Colec12 Collectin-12 in Mus musculus

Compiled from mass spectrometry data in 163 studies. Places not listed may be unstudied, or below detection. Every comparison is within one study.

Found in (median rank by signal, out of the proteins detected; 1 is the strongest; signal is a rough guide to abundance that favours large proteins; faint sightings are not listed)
- fibroblasts — rank 440 of 7900 (1 study)
- amniotic fluid — rank 180 of 530 (1 study)
- pulmonary artery smooth muscle cells — rank 420 of 2200 (1 study)
- cerebrospinal fluid — rank 410 of 1500 (6 studies, 330 to 490)
- tenocytes — rank 930 of 6200 (1 study)
- lymph node fibroblastic reticular cells — rank 680 of 2800 (1 study)
- J774A.1 cells — rank 1100 of 5900 (1 study)
- CLU177 cells — rank 1000 of 4100 (1 study)
- blood plasma — rank 780 of 2400 (1 study)
- tendon — rank 970 of 3000 (2 studies, 29 to 1900)
- thoracic aorta — rank 1700 of 7900 (1 study)
- urine — rank 710 of 1300 (2 studies, 170 to 1200)
- aortic arch — rank 840 of 1700 (1 study)
- circle of Willis — rank 1400 of 4000 (1 study)
- NIH-3T3 cells — rank 1500 of 4900 (7 studies, 1100 to 2800)
- lung fibroblasts — rank 1900 of 7100 (1 study)
- nucleus pulposus — rank 1500 of 4300 (1 study)
- aortic root — rank 1200 of 2400 (1 study)
- aorta — rank 1600 of 4000 (4 studies, 1100 to 1900)
- embryo head — rank 2200 of 7400 (1 study)
- visceral adipose tissue — rank 2400 of 8700 (1 study)
- lung — rank 2000 of 6000 (16 studies, middle half 1300 to 2600)
- immortalized bone marrow-derived macrophages — rank 1800 of 4400 (5 studies, 1200 to 3100)
- superior mesenteric artery — rank 1400 of 2400 (1 study)
- embryonic fibroblasts — rank 2300 of 6400 (17 studies, middle half 1900 to 3000)
- Hoxb8-derived macrophages — rank 2100 of 5100 (2 studies, 1500 to 2600)
- RAW264.7 cells — rank 2100 of 5100 (4 studies, 840 to 2500)
- forepaw — rank 1700 of 3500 (1 study)
- C2C12 myotubes — rank 2000 of 4700 (2 studies, 1300 to 2800)
- diaphragm — rank 2300 of 6100 (1 study)
- RAW264.7 cells (Mus musculus with Streptococcus suis) — rank 1600 of 2800 (1 study)
- 3T3-L1 adipocytes — rank 1600 of 3000 (1 study)
- macrophages — rank 2200 of 5500 (2 studies, 650 to 3800)
- Pfa1 cells — rank 2000 of 4100 (1 study)
- pericytes — rank 2200 of 5000 (1 study)
- cardiac outflow tract — rank 2500 of 6200 (1 study)
- glomerulus — rank 2700 of 7200 (2 studies, 1200 to 4200)
- IMG microglial cells — rank 2800 of 7700 (2 studies, 2600 to 3000)
- kidney — rank 2700 of 6800 (5 studies, 950 to 4600)
- immortalized macrophages — rank 2300 of 4900 (1 study)
- lung tumor — rank 2500 of 5500 (1 study)
- alveolar macrophages — rank 2200 of 4000 (1 study)
- skin fibroblasts — rank 2600 of 5400 (1 study)
- peritoneal macrophages — rank 3100 of 6800 (1 study)
- back skin — rank 2300 of 3600 (1 study)
- splenic red pulp macrophages — rank 3000 of 6400 (1 study)
- bone marrow-derived macrophages — rank 3000 of 6100 (3 studies, 1900 to 3800)
- subcutaneous white adipose tissue — rank 3200 of 6900 (2 studies, 2400 to 3900)
- bone marrow neutrophils — rank 2300 of 3400 (1 study)
- subcutaneous adipose tissue — rank 3600 of 8700 (1 study)
- ovary — rank 3100 of 5900 (1 study)
- mast cells — rank 3200 of 6600 (1 study)
- adipose tissue — rank 3300 of 6500 (1 study)
- N9 microglia — rank 3300 of 6300 (1 study)
- BV-2 cells — rank 3300 of 6100 (4 studies, 1200 to 3900)
- brown adipose tissue — rank 3900 of 7900 (1 study)
- head — rank 3400 of 5800 (1 study)
- hepatocytes — rank 3400 of 5900 (2 studies, 1900 to 5000)
- liver sinusoidal endothelial cells — rank 3600 of 6500 (1 study)
- C2C12 cells — rank 3900 of 7200 (1 study)
- spleen — rank 3900 of 7500 (5 studies, 3600 to 5600)
- liver — rank 3700 of 6500 (14 studies, middle half 2900 to 4800)
- stomach — rank 4200 of 8000 (2 studies, 3000 to 5300)
- cultured microglia — rank 3900 of 7000 (1 study)
- somites — rank 4100 of 7500 (1 study)
- sciatic nerve — rank 4000 of 7000 (3 studies, 3700 to 4100)
- cerebral cortex — rank 3800 of 6300 (1 study)
- left atrium — rank 3600 of 5500 (1 study)
- paw skin — rank 4100 of 6900 (2 studies)
- cortical astrocytes — rank 4200 of 6500 (1 study)
- posterior presomitic mesoderm — rank 4600 of 7400 (1 study)
- brain — rank 5100 of 8500 (4 studies, 3300 to 5800)
- pancreas — rank 5100 of 7900 (1 study)
- striatum — rank 5500 of 8800 (1 study)
- anterior presomitic mesoderm — rank 5300 of 7800 (1 study)
- hippocampus — rank 5700 of 8400 (1 study)
- mammary xenograft tumor (Homo sapiens with Mus musculus) — rank 5700 of 8300 (1 study)
- glomeruli — rank 6600 of 9700 (1 study)

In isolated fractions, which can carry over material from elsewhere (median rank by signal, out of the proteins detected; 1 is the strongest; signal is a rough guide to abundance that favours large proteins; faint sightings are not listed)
- embryonic fibroblasts, cell surface — rank 75 of 570 (1 study)
- RAW264.7 cells, phagosomes — rank 230 of 2800 (1 study)
- MC3T3-E1 cells, matrix vesicles — rank 450 of 1600 (1 study)
- lung, extracellular vesicles — rank 680 of 2600 (1 study)
- primary myoblasts, cytoplasm — rank 900 of 3800 (1 study)
- lung, nuclear extract — rank 2100 of 7400 (1 study)

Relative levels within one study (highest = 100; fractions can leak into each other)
- BV-2 cells 100, cultured microglia 46

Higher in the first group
- low-quality vs standard-quality feeder layer, medium at 6 h — conditioned medium of lethally irradiated mouse 3T3-J2 fibroblast feeder cells — 3.4× (n=3)
- low-quality vs standard-quality feeder layer, medium at 16 h — conditioned medium of lethally irradiated mouse 3T3-J2 fibroblast feeder cells — 8.5× (n=3)
- Lactobacillus reuteri lysate vs untreated, day 8 of differentiation — 3T3-L1 adipocytes differentiated in culture — 1.5× (n=4)
- A30P alpha-synuclein transgenic vs wild type, at 18 months of age — cerebrospinal fluid of mice — 2.4× (n=6)
- 18 months vs 3 months of age, A30P transgenic — cerebrospinal fluid of mice — 2.1× (n=6)
- CYLD-deficient vs wild-type, day 4 of reprogramming — mouse embryonic fibroblasts and early iPSC colonies during reprogramming with Yamanaka factors — 1.7× (n=3)
- 8 weeks high-fat diet vs 8 weeks regular chow — epididymal visceral white adipose tissue of mice — 5.4× (n=5)
- 4 weeks high-fat diet then 4 weeks chow vs 8 weeks regular chow — epididymal visceral white adipose tissue of mice — 5.7× (n=5)
- extracellular lipid IVa vs extracellular Kdo2-lipid A (1 ng/mL, 24 h) — immortalized bone-marrow-derived macrophages from mice — 4.6× (n=3)
- unilateral ureteral obstruction vs sham operation — kidney of adult mice — quantified only in UUO (n=5)
- liver-specific Uox knockout vs control — kidney of mice with hepatocyte-specific Uox deletion and control mice — 2.2× (n=6)
- hepatocyte Tsc1 knockout with RagA GTP vs wild type — livers of adult female mice after 24 h fasting — 1.8× (n=4)
- IL-4 vs untreated — cultured primary mouse mast cells — 1.6× (n=4)
- smooth muscle-specific LRP1 knockout vs wild type — superior mesenteric artery of 14-week-old mice — 2.6× (n=4)
- proximal tubule megalin deletion vs Cre-negative control, before cardiac arrest and CPR — 24 h urine collections from adult LRP2(fl/fl);apoE-Cre mice — 19× (n=2)

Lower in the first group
- day 3 vs day 0 of reprogramming, CYLD-deficient — mouse embryonic fibroblasts and early iPSC colonies during reprogramming with Yamanaka factors — 1.8× (n=3)
- Borcs7 knockout vs vector control — Hoxb8-derived mouse macrophages — 1.5× (n=8)
- LPS (24 h) vs untreated, in wild type cells — immortalized adult-derived mouse microglial (IMG) cells — 3.2× (n=3)
- interleukin-4 (24 h) vs untreated, in Kdm5b knockout cells — immortalized adult-derived mouse microglial (IMG) cells — 1.5× (n=3)
- LPS (24 h) vs untreated, in Kdm5b knockout cells — immortalized adult-derived mouse microglial (IMG) cells — 3.7× (n=3)
- extracellular Kdo2-lipid A (1 ng/mL, 24 h) vs untreated — immortalized bone-marrow-derived macrophages from mice — 2.8× (n=3)
- LPS (6 h) vs untreated — immortalized mouse macrophages (wild type) — 2.3× (n=3)
- LPS (24 h) vs untreated — immortalized mouse macrophages (wild type) — 12× (n=3)
- LPS (6 h) vs untreated, in MARCKS knockout cells — immortalized mouse macrophages with CRISPR MARCKS knockout — 2.8× (n=3)
- LPS (24 h) vs untreated, in MARCKS knockout cells — immortalized mouse macrophages with CRISPR MARCKS knockout — 3.5× (n=3)
- 4 weeks vs 1 week of age — kidney of C57BL/6J mice — 3.2× (n=10)
- NPLC0393 vs no NPLC0393, both with CCl4 — liver of male C57BL/6 mice — 1.4× (n=3)
- liver-specific Lonp1 knockout vs wild type — liver of mice — 2× (n=3)
- high-fat diet vs normal chow diet — liver of mice — 1.8× (n=8)
- 450 mOsm/l medium vs 350 mOsm/l control, both at 37 °C — quiescent primary lung fibroblasts from mice, grown to confluence in culture — 1.4× (n=2)
- LPS (100 ng/ml, 24 h) vs untrained — macrophages differentiated in culture from mouse Hoxb8 progenitors with M-CSF — 1.7× (n=4)
- poly(I:C) (10 µg/ml, 24 h) vs untrained — macrophages differentiated in culture from mouse Hoxb8 progenitors with M-CSF — 1.8× (n=4)
- IgE and IL-33 vs untreated — cultured primary mouse mast cells — 2.2× (n=4)
- valinomycin vs vehicle — mouse NIH-3T3 fibroblasts — 6.7× (n=3)
- cycloheximide vs control — mouse NIH/3T3 fibroblasts — 1.5× (n=4)
- 24 h 2D culture of primary hepatocytes vs whole liver — primary hepatocytes isolated from liver of adult male C57BL/6NTac mice and 2D-cultured vs liver of adult male C57BL/6NTac mice — 3.1× (n=8)
- IFN-γ activation vs resting — phagosomes isolated from RAW264.7 mouse macrophages — 2.6× (n=3)
- LPS vs untreated, in ROSA control knockout cells — RAW264.7-Dox-Cas9 mouse macrophage cells with Cas9 induced by doxycycline — 1.5× (n=3)
- 4 weeks vs 1 week of age — spleen of C57BL/6J mice — 1.8× (n=10)

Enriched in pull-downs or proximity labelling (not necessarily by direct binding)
- HRP-coated E. coli phagosome labeling vs unlabeled E. coli control — phagosome lumen proximity-labeling pull-downs from immortalized mouse bone marrow-derived macrophages — 2.3× (n=3)
- hydroxylamine-treated vs no-hydroxylamine control, untreated cells — acyl-biotin exchange pull-downs from immortalized mouse bone marrow-derived macrophages — 4.2× (n=3)
- hydroxylamine-treated vs no-hydroxylamine control, LPS-stimulated cells — acyl-biotin exchange pull-downs from immortalized mouse bone marrow-derived macrophages — 4.1× (n=3)

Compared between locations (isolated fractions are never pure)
- brain capillary fraction vs whole brain lysate — Mus musculus — 5.8× higher (n=4)
- lung vs liver, ZT7 — Mus musculus nuclear extract — 10× higher (n=3)
- lung vs liver, ZT10 — Mus musculus nuclear extract — 9.1× higher (n=3)
- somites vs anterior PSM at timepoint 1 — Mus musculus — 3× higher (n=4)
- somites vs anterior PSM at timepoint 2 — Mus musculus — 2.2× higher (n=4)
- tendon vs muscle-tendon junction — soleus muscle of mice, dissected into parts — 4.1× higher (n=4)